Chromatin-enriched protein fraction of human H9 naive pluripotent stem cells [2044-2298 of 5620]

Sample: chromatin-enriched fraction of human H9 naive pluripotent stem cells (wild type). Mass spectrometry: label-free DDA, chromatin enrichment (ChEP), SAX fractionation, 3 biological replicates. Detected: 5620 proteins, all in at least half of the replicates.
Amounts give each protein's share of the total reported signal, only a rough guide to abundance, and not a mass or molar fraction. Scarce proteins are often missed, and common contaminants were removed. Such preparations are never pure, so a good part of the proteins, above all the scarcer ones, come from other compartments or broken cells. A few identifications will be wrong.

INTS2 (Integrator complex subunit 2): 67 ppm, known location: nucleus and cytoplasm; KIAA1217 (Sickle tail protein homolog): 67 ppm, known location: cytoplasm and cytoskeleton; PTPN1 (Tyrosine-protein phosphatase non-receptor type 1): 67 ppm, known location: endoplasmic reticulum; HDGFL3 (Hepatoma-derived growth factor-related protein 3): 67 ppm, known location: nucleus; NRBP1 (Nuclear receptor-binding protein): 67 ppm, known location: cytoplasm and cell cortex; ZNF106 (Zinc finger protein 106): 67 ppm, known location: nucleus and nucleolus; PGLS (6-phosphogluconolactonase): 67 ppm, known location: cytoplasm; GLMN (Glomulin): 67 ppm; INTS1 (Integrator complex subunit 1): 67 ppm, known location: nucleus; TOP3A (DNA topoisomerase 3-alpha): 67 ppm, known location: mitochondrion.
HELLS (Lymphoid-specific helicase): 67 ppm, known location: nucleus; BACC1 (BPTF-associated chromatin complex component 1): 67 ppm, known location: nucleus; TIMM44 (Mitochondrial import inner membrane translocase subunit TIM44): 67 ppm, known location: mitochondrion; YJU2 (Splicing factor YJU2): 67 ppm, known location: nucleus; KDM5B (Lysine-specific demethylase 5B): 67 ppm, known location: nucleus; GTF2H3 (General transcription factor IIH subunit 3): 67 ppm, known location: nucleus; COIL (Coilin): 66 ppm, known location: nucleus and cajal body; HGH1 (Protein HGH1 homolog): 66 ppm; PTCD3 (Small ribosomal subunit protein mS39): 66 ppm, known location: mitochondrion; GTF2B (Transcription initiation factor IIB): 66 ppm, known location: nucleus and chromosome.
LTN1 (E3 ubiquitin-protein ligase listerin): 66 ppm, known location: cytoplasm and cytosol; NT5C2 (Cytosolic purine 5'-nucleotidase): 66 ppm, known location: cytoplasm and cytosol; ADISSP (Adipose-secreted signaling protein): 66 ppm, known location: secreted; TRIP13 (Pachytene checkpoint protein 2 homolog): 66 ppm; GLUL (Glutamine synthetase): 66 ppm, known location: cytoplasm and cytosol; HSD17B12 (Very-long-chain 3-oxoacyl-CoA reductase): 66 ppm, known location: endoplasmic reticulum; ITSN1 (ITSN1 protein): 66 ppm; XIAP (E3 ubiquitin-protein ligase XIAP): 66 ppm, known location: cytoplasm and nucleus; EPN1 (Epsin-1): 66 ppm, known location: cytoplasm and cell membrane; FMNL2 (Formin-like protein 2): 66 ppm, known location: cytoplasm.
PIN1 (Peptidyl-prolyl cis-trans isomerase NIMA-interacting 1): 66 ppm, known location: nucleus and cytoplasm; DNAJB11 (DnaJ homolog subfamily B member 11): 66 ppm, known location: endoplasmic reticulum; PEA15 (Astrocytic phosphoprotein PEA-15): 66 ppm, known location: cytoplasm; PAPSS2 (Bifunctional 3'-phosphoadenosine 5'-phosphosulfate synthase 2): 66 ppm; UBQLN4 (Ubiquilin-4): 66 ppm, known location: nucleus and cytoplasm; CPNE1 (Copine-1): 66 ppm, known location: nucleus and cytoplasm; CKS1B (Cyclin-dependent kinases regulatory subunit 1): 66 ppm; MED19 (Mediator of RNA polymerase II transcription subunit 19): 66 ppm, known location: nucleus; CUL5 (Cullin-5): 65 ppm, known location: nucleus; ERCC3 (General transcription and DNA repair factor IIH helicase/translocase subunit XPB): 65 ppm, known location: nucleus.
DNPEP (Aspartyl aminopeptidase): 65 ppm, known location: cytoplasm; ALPP (Alkaline phosphatase, placental type): 65 ppm, known location: cell membrane; RBPJ (Recombining binding protein suppressor of hairless): 65 ppm, known location: nucleus and cytoplasm; TOMM20 (Mitochondrial import receptor subunit TOM20 homolog): 65 ppm, known location: mitochondrion; KNS2 (Kinesin light chain 1O): 65 ppm; ARHGAP17 (Rho GTPase-activating protein 17): 65 ppm, known location: membrane and cytoplasm; DCUN1D5 (DCN1-like protein 5): 65 ppm, known location: nucleus and cytoplasm; DTYMK (Thymidylate kinase): 65 ppm; ATOX1 (Copper transport protein ATOX1): 65 ppm; NOM1 (Nucleolar MIF4G domain-containing protein 1): 65 ppm, known location: nucleus and nucleolus.
EIF2B3 (Translation initiation factor eIF2B subunit gamma): 65 ppm, known location: cytoplasm and cytosol; TSTD1 (Thiosulfate:glutathione sulfurtransferase): 65 ppm, known location: cytoplasm and perinuclear region; NCOA3 (Nuclear receptor coactivator 3): 65 ppm, known location: cytoplasm and nucleus; SHOC2 (Leucine-rich repeat protein SHOC-2): 65 ppm, known location: cytoplasm and nucleus; VPS45 (Vacuolar protein sorting-associated protein 45): 65 ppm, known location: Golgi and endosome membrane; HDAC6 (Protein deacetylase HDAC6): 65 ppm, known location: cytoplasm and cytoskeleton; FLNC (Filamin-C): 65 ppm, known location: cytoplasm and membrane; UQCRC2 (Cytochrome b-c1 complex subunit 2, mitochondrial): 65 ppm, known location: mitochondrion; HMCES (Abasic site processing protein HMCES): 65 ppm, known location: chromosome; JPT2 (Jupiter microtubule associated homolog 2): 65 ppm, known location: cytoplasm and nucleus.
ATP6V1C1 (V-type proton ATPase subunit C 1): 64 ppm, known location: cytoplasmic vesicle and secretory vesicle; MCRIP1 (Mapk-regulated corepressor-interacting protein 1): 64 ppm, known location: nucleus and cytoplasm; OGT (UDP-N-acetylglucosamine--peptide N-acetylglucosaminyltransferase 110 kDa subunit): 64 ppm, known location: nucleus and cytoplasm; DCUN1D1 (DCN1-like protein 1): 64 ppm, known location: nucleus and cytoplasm; PEF1 (Peflin): 64 ppm, known location: cytoplasm and endoplasmic reticulum; SRPRA (Signal recognition particle receptor subunit alpha): 64 ppm, known location: endoplasmic reticulum; PHF3 (PHD finger protein 3): 64 ppm; ARL8A (ADP-ribosylation factor-like protein 8A): 64 ppm, known location: late endosome membrane and lysosome; USP22 (Ubiquitin carboxyl-terminal hydrolase 22): 64 ppm, known location: nucleus and cytoplasm; KIF3B (Kinesin-like protein KIF3B): 64 ppm, known location: cytoplasm and cytoskeleton.
SH3GLB1 (Endophilin-B1): 64 ppm, known location: cytoplasm and Golgi; VDAC2 (Non-selective voltage-gated ion channel VDAC2): 64 ppm, known location: mitochondrion and membrane; POU2F1 (POU domain, class 2, transcription factor 1): 64 ppm, known location: nucleus; AIF1L (Allograft inflammatory factor 1-like): 64 ppm, known location: cytoplasm and cytoskeleton; TMA7/TMA7B (Translation machinery-associated protein 7): 64 ppm; UGGT1 (UDP-glucose:glycoprotein glucosyltransferase 1): 64 ppm, known location: endoplasmic reticulum; CHTOP (Chromatin target of PRMT1 protein): 64 ppm, known location: nucleus and nucleolus; ABR (Active breakpoint cluster region-related protein): 64 ppm, known location: cell projection and dendritic spine; GPX4 (Phospholipid hydroperoxide glutathione peroxidase GPX4): 64 ppm, known location: mitochondrion and cytoplasm; JMJD6 (Bifunctional arginine demethylase and lysyl-hydroxylase JMJD6): 64 ppm, known location: nucleus and nucleoplasm.
CMTR1 (Cap-specific mRNA (nucleoside-2'-O-)-methyltransferase 1): 64 ppm, known location: nucleus; SOAT1 (Sterol O-acyltransferase 1): 63 ppm, known location: endoplasmic reticulum; EIF4E2 (Eukaryotic translation initiation factor 4E type 2): 63 ppm, known location: cytoplasm and p-body; MTX1 (Metaxin-1): 63 ppm, known location: membrane and mitochondrion; HNRPA3 (Heterogeneous nuclear ribonucleoprotein A3, isoform CRA_a): 63 ppm; ZC3H14 (Zinc finger CCCH domain-containing protein 14): 63 ppm, known location: nucleus and cytoplasm; STXBP2 (Syntaxin-binding protein 2): 63 ppm; COPS5 (COP9 signalosome complex subunit 5): 63 ppm, known location: cytoplasm and cytosol; KIF21A (Kinesin-like protein KIF21A): 63 ppm, known location: cytoplasm and cytoskeleton; PRXL2A (Peroxiredoxin-like 2A): 63 ppm, known location: cytoplasm and secreted.
PHF23 (PHD finger protein 23): 63 ppm, known location: nucleus and cytoplasm; AKAP8 (A-kinase anchor protein 8): 63 ppm, known location: nucleus and nucleolus; INTS7 (Integrator complex subunit 7): 63 ppm, known location: nucleus and chromosome; FTO (Alpha-ketoglutarate-dependent dioxygenase FTO): 63 ppm, known location: nucleus and cytoplasm; CROCC (Rootletin): 63 ppm, known location: cytoplasm and cytoskeleton; MYO1B (Unconventional myosin-Ib): 63 ppm; GBE1 (1,4-alpha-glucan-branching enzyme): 63 ppm; MTM1 (Myotubularin): 63 ppm, known location: cytoplasm and cell membrane; GOSR1 (Golgi SNAP receptor complex member 1): 63 ppm, known location: Golgi; DDX31 (RNA helicase): 63 ppm.
BSG (Basigin): 63 ppm, known location: melanosome and cell membrane; ISY1 (Pre-mRNA-splicing factor ISY1 homolog): 63 ppm, known location: nucleus; SCYL2 (SCY1-like protein 2): 63 ppm, known location: cytoplasmic vesicle and clathrin-coated vesicle; ARFIP2 (Arfaptin-2): 63 ppm, known location: Golgi; PAWR (PRKC apoptosis WT1 regulator protein): 63 ppm, known location: cytoplasm and nucleus; TMEM214 (Transmembrane protein 214): 63 ppm, known location: endoplasmic reticulum; TEAD4 (Transcriptional enhancer factor TEF-3): 62 ppm, known location: nucleus; SOX15 (Transcription factor SOX-15): 62 ppm, known location: nucleus; OSBPL11 (Oxysterol-binding protein-related protein 11): 62 ppm, known location: late endosome membrane and Golgi; LAMA1 (Laminin subunit alpha-1): 62 ppm, known location: secreted and extracellular space.
MAT2B (Methionine adenosyltransferase 2 subunit beta): 62 ppm; EPB41L1 (Band 4.1-like protein 1): 62 ppm, known location: cytoplasm and cytoskeleton; SERPINB1 (Leukocyte elastase inhibitor): 62 ppm, known location: secreted and cytoplasm; NRDC (Nardilysin): 62 ppm, known location: mitochondrion and cell projection; LANCL2 (LanC-like protein 2): 62 ppm, known location: nucleus and cytoplasm; BLTP3A (Bridge-like lipid transfer protein family member 3A): 62 ppm, known location: late endosome; NFATC2IP (NFATC2-interacting protein): 62 ppm, known location: nucleus and cytoplasm; LONP1 (Lon protease homolog, mitochondrial): 62 ppm, known location: mitochondrion; CDC27 (Cell division cycle protein 27 homolog): 62 ppm, known location: nucleus and cytoplasm; ARID1A (AT-rich interactive domain-containing protein 1A): 62 ppm, known location: nucleus.
RBMS1 (RNA-binding motif, single-stranded-interacting protein 1): 62 ppm, known location: nucleus; Q9NRL6 (dual-specificity kinase): 62 ppm; LEMD2 (LEM domain-containing protein 2): 62 ppm, known location: nucleus and cytoplasm; AP3B1 (AP-3 complex subunit beta-1): 62 ppm, known location: cytoplasmic vesicle and clathrin-coated vesicle membrane; KNTC1 (Kinetochore-associated protein 1): 62 ppm, known location: cytoplasm and nucleus; SKIC2 (Superkiller complex protein 2): 62 ppm, known location: nucleus and cytoplasm; PUS7 (Pseudouridylate synthase 7 homolog): 62 ppm, known location: nucleus; PIK3R4 (Phosphoinositide 3-kinase regulatory subunit 4): 62 ppm, known location: late endosome and cytoplasmic vesicle; ARHGEF7 (Rho guanine nucleotide exchange factor 7): 61 ppm, known location: cell junction and focal adhesion; SETD2 (Histone-lysine N-methyltransferase SETD2): 61 ppm, known location: nucleus and chromosome.
BROX (BRO1 domain-containing protein BROX): 61 ppm, known location: nucleus; CMAS (N-acylneuraminate cytidylyltransferase): 61 ppm, known location: nucleus; LSM1 (U6 snRNA-associated Sm-like protein LSm1): 61 ppm, known location: cytoplasm and p-body; SURF2 (Surfeit locus protein 2): 61 ppm; MED23 (Mediator of RNA polymerase II transcription subunit 23): 61 ppm, known location: nucleus; GNPNAT1 (Glucosamine 6-phosphate N-acetyltransferase): 61 ppm, known location: Golgi and endosome membrane; SKIC3 (Superkiller complex protein 3): 61 ppm, known location: cytoplasm and nucleus; PYCR1 (Pyrroline-5-carboxylate reductase 1, mitochondrial): 61 ppm, known location: mitochondrion; TOM1 (Target of Myb1 membrane trafficking protein): 61 ppm, known location: cytoplasm and endosome membrane; FAM98B (Protein FAM98B): 61 ppm, known location: nucleus and cytoplasm.
LUZP1 (Leucine zipper protein 1): 61 ppm, known location: cytoplasm and cytoskeleton; BICD1 (Protein bicaudal D homolog 1): 61 ppm, known location: Golgi; ANXA4 (Annexin A4): 61 ppm, known location: zymogen granule membrane; NELFE (Negative elongation factor E): 61 ppm, known location: nucleus and chromosome; MIS12 (Protein MIS12 homolog): 61 ppm, known location: chromosome and centromere; NHERF1 (Na(+)/H(+) exchange regulatory cofactor NHE-RF1): 60 ppm, known location: cytoplasm and apical cell membrane; ING2 (Inhibitor of growth protein 2): 60 ppm, known location: nucleus; UBE4A (Ubiquitin conjugation factor E4 A): 60 ppm, known location: cytoplasm; POLR2D (DNA-directed RNA polymerase II subunit RPB4): 60 ppm, known location: nucleus; MRPS35 (Small ribosomal subunit protein mS35): 60 ppm, known location: mitochondrion.
EIF3H (Eukaryotic translation initiation factor 3 subunit H): 60 ppm, known location: cytoplasm; CHD1L (Chromodomain-helicase-DNA-binding protein 1-like): 60 ppm, known location: nucleus and chromosome; COPS4 (COP9 signalosome complex subunit 4): 60 ppm, known location: cytoplasm and nucleus; ARPC5 (Actin-related protein 2/3 complex subunit 5): 60 ppm, known location: cytoplasm and cytoskeleton; PIK3C2A (Phosphatidylinositol 4-phosphate 3-kinase C2 domain-containing subunit alpha): 60 ppm, known location: cell membrane and cytoplasmic vesicle; ADAM10 (Disintegrin and metalloproteinase domain-containing protein 10): 60 ppm, known location: cell membrane and Golgi; CCDC47 (PAT complex subunit CCDC47): 60 ppm, known location: endoplasmic reticulum and rough endoplasmic reticulum membrane; PMF1 (Polyamine-modulated factor 1): 60 ppm, known location: nucleus and chromosome; UNG (Uracil-DNA glycosylase): 60 ppm, known location: mitochondrion and nucleus; NSMCE1 (Non-structural maintenance of chromosomes element 1 homolog): 60 ppm, known location: nucleus and chromosome.
SLX9 (Ribosome biogenesis protein SLX9 homolog): 60 ppm, known location: nucleus and nucleolus; WDR4 (tRNA (guanine-N(7)-)-methyltransferase non-catalytic subunit WDR4): 60 ppm, known location: nucleus and chromosome; CNOT7 (CCR4-NOT transcription complex subunit 7): 60 ppm, known location: nucleus and cytoplasm; SETDB1 (Histone-lysine N-methyltransferase SETDB1): 60 ppm, known location: nucleus and cytoplasm; LIMA1 (LIM domain and actin-binding protein 1): 60 ppm, known location: cytoplasm and cell junction; PCID2 (PCI domain-containing protein 2): 60 ppm, known location: cytoplasm and nucleus; SEPTIN10 (Septin-10): 60 ppm, known location: cytoplasm and cytoskeleton; KMT2C (Histone-lysine N-methyltransferase 2C): 60 ppm, known location: nucleus; STK38L (Serine/threonine-protein kinase 38-like): 60 ppm, known location: cytoplasm and cytoskeleton; TPM1 (Tropomyosin alpha-1 chain): 60 ppm, known location: cytoplasm and cytoskeleton.
TOMM40 (Mitochondrial import receptor subunit TOM40 homolog): 60 ppm, known location: mitochondrion; MLH1 (DNA mismatch repair protein Mlh1): 59 ppm, known location: nucleus and chromosome; PNKP (Bifunctional polynucleotide phosphatase/kinase): 59 ppm, known location: nucleus and chromosome; ABHD14B (Putative protein-lysine deacylase ABHD14B): 59 ppm, known location: cytoplasm and nucleus; RFLNB (Refilin-B): 59 ppm, known location: cytoplasm and cytoskeleton; RBP1 (Retinol-binding protein 1): 59 ppm, known location: cytoplasm and lipid droplet; RAB11FIP1 (Rab11 family-interacting protein 1): 59 ppm, known location: recycling endosome and cytoplasmic vesicle; GGA2 (ADP-ribosylation factor-binding protein GGA2): 59 ppm, known location: Golgi and endosome membrane; MTHFD2 (Bifunctional methylenetetrahydrofolate dehydrogenase/cyclohydrolase, mitochondrial): 59 ppm, known location: mitochondrion; METTL13 (eEF1A lysine and N-terminal methyltransferase): 59 ppm, known location: cytoplasm and nucleus.
CGGBP1 (CGG triplet repeat-binding protein 1): 59 ppm, known location: nucleus; GTPBP1 (GTP-binding protein 1): 59 ppm, known location: cytoplasm; EIF2B5 (Translation initiation factor eIF2B subunit epsilon): 59 ppm, known location: cytoplasm and cytosol; PINX1 (PIN2/TERF1-interacting telomerase inhibitor 1): 59 ppm, known location: nucleus and nucleolus; TACC3 (Transforming acidic coiled-coil-containing protein 3): 59 ppm, known location: cytoplasm and cytoskeleton; VPS39 (Vam6/Vps39-like protein): 59 ppm, known location: cytoplasm and lysosome; CAPN5 (Calpain-5): 59 ppm; PLCG1 (1-phosphatidylinositol 4,5-bisphosphate phosphodiesterase gamma-1): 59 ppm, known location: cell projection and lamellipodium; PARVB (Beta-parvin): 59 ppm, known location: cell junction and focal adhesion; IRF2BPL (Probable E3 ubiquitin-protein ligase IRF2BPL): 59 ppm, known location: nucleus.
PSMG1 (Proteasome assembly chaperone 1): 59 ppm, known location: cytoplasm and endoplasmic reticulum; LSM12 (Protein LSM12): 59 ppm, known location: cytoplasm; BTF3 (Transcription factor BTF3): 58 ppm, known location: cytoplasm and nucleus; TRIM11 (E3 ubiquitin-protein ligase TRIM11): 58 ppm, known location: cytoplasm and nucleus; ABCD3 (ATP-binding cassette sub-family D member 3): 58 ppm, known location: peroxisome; C17orf75 (Protein Njmu-R1): 58 ppm, known location: Golgi and cytoplasmic vesicle; POLE (DNA polymerase epsilon catalytic subunit A): 58 ppm, known location: nucleus; EIF2D (Eukaryotic translation initiation factor 2D): 58 ppm, known location: cytoplasm; GCLM (Glutamate--cysteine ligase regulatory subunit): 58 ppm; DHX30 (ATP-dependent RNA helicase DHX30): 58 ppm, known location: cytoplasm and mitochondrion.
CWC22 (Pre-mRNA-splicing factor CWC22 homolog): 58 ppm, known location: nucleus; YBX1 (Y-box-binding protein 1): 58 ppm, known location: cytoplasm and nucleus; NKRF (NF-kappa-B-repressing factor): 58 ppm, known location: nucleus and nucleolus; PDCD10 (Programmed cell death protein 10): 58 ppm, known location: cytoplasm and Golgi; LAP3 (Cytosol aminopeptidase): 58 ppm, known location: cytoplasm; FBXO44 (F-box only protein 44): 58 ppm; YEATS4 (YEATS domain-containing protein 4): 58 ppm, known location: nucleus; GNPDA1 (Glucosamine-6-phosphate deaminase 1): 58 ppm, known location: cytoplasm; PGRMC2 (Membrane-associated progesterone receptor component 2): 58 ppm, known location: membrane and nucleus; RACGAP1 (Rac GTPase-activating protein 1): 58 ppm, known location: nucleus and cytoplasm.
IMPDH2 (Inosine-5'-monophosphate dehydrogenase 2): 58 ppm, known location: cytoplasm and nucleus; TSEN34 (tRNA-splicing endonuclease subunit Sen34): 58 ppm, known location: nucleus and nucleolus; TMED10 (Transmembrane emp24 domain-containing protein 10): 58 ppm, known location: endoplasmic reticulum and Golgi; ECH1 (Delta(3,5)-Delta(2,4)-dienoyl-CoA isomerase, mitochondrial): 58 ppm, known location: mitochondrion and peroxisome; RPS23 (Small ribosomal subunit protein uS12): 58 ppm, known location: cytoplasm and cytosol; GSTO1 (Glutathione S-transferase omega-1): 58 ppm, known location: cytoplasm and cytosol; DLGAP5 (Disks large-associated protein 5): 58 ppm, known location: nucleus and cytoplasm; CALU (Calumenin): 58 ppm, known location: endoplasmic reticulum and Golgi; QTRT2 (Queuine tRNA-ribosyltransferase accessory subunit 2): 58 ppm, known location: cytoplasm and mitochondrion; RAC1/RAC3 (Ras-related C3 botulinum toxin substrate 1): 58 ppm, known location: cell membrane and melanosome.
YLPM1 (YLP motif-containing protein 1): 58 ppm, known location: nucleus; ARID3B (AT-rich interactive domain-containing protein 3B): 58 ppm, known location: nucleus; CCDC6 (Coiled-coil domain-containing protein 6): 58 ppm, known location: cytoplasm and cytoskeleton; YARS2 (Tyrosine--tRNA ligase, mitochondrial): 58 ppm, known location: mitochondrion; WRN (Bifunctional 3'-5' exonuclease/ATP-dependent helicase WRN): 57 ppm, known location: nucleus and nucleolus; NTMT1 (N-terminal Xaa-Pro-Lys N-methyltransferase 1): 57 ppm, known location: nucleus; BTAF1 (TATA-binding protein-associated factor 172): 57 ppm, known location: nucleus; FBXO7 (F-box only protein 7): 57 ppm, known location: cytoplasm and nucleus; MTR (Methionine synthase): 57 ppm, known location: cytoplasm; PUDP (Pseudouridine-5'-phosphatase): 57 ppm.
GOLGA4 (Golgin subfamily A member 4): 57 ppm, known location: cytoplasm and Golgi; ATG5 (Autophagy protein 5): 57 ppm, known location: cytoplasm and preautophagosomal structure membrane; BRD8 (Bromodomain-containing protein 8): 57 ppm; MRPS23 (Small ribosomal subunit protein mS23): 57 ppm, known location: mitochondrion; KIFC1 (Kinesin-like protein KIFC1): 57 ppm, known location: nucleus and cytoplasm; BUD13 (BUD13 homolog): 57 ppm, known location: nucleus; PIAS2 (E3 SUMO-protein ligase PIAS2): 57 ppm, known location: nucleus and pml body; PCF11 (Pre-mRNA cleavage complex 2 protein Pcf11): 57 ppm, known location: nucleus; FN3K (Fructosamine-3-kinase): 57 ppm; SINHCAF (SIN3-HDAC complex-associated factor): 57 ppm, known location: nucleus.
WASH2P/WASH3P/WASHC1/… (WAS protein family homolog 2): 57 ppm, known location: early endosome membrane and recycling endosome membrane; CAAP1 (Caspase activity and apoptosis inhibitor 1): 57 ppm; ERCC6L (DNA excision repair protein ERCC-6-like): 57 ppm, known location: chromosome and centromere; CSRP1 (Cysteine and glycine-rich protein 1): 57 ppm, known location: nucleus; LARP4B (La-related protein 4B): 57 ppm, known location: cytoplasm and cytosol; COMMD3-BMI1 (COMMD3-BMI1 readthrough): 57 ppm; CDKN2AIP (CDKN2A-interacting protein): 57 ppm, known location: nucleus and nucleoplasm; RGS10 (Regulator of G-protein signaling 10): 57 ppm, known location: cytoplasm and cytosol; POLR1E (DNA-directed RNA polymerase I subunit RPA49): 57 ppm, known location: nucleus and nucleolus; GSK3A (Glycogen synthase kinase-3 alpha): 56 ppm.
RDX (Radixin): 56 ppm, known location: cell membrane and cytoplasm; ELP1 (Elongator complex protein 1): 56 ppm, known location: cytoplasm and nucleus; CCNL1 (Cyclin-L1): 56 ppm, known location: nucleus and nucleoplasm; MAP2K2 (Dual specificity mitogen-activated protein kinase kinase 2): 56 ppm, known location: cytoplasm and membrane; AIP (Peptidylprolyl isomerase): 56 ppm.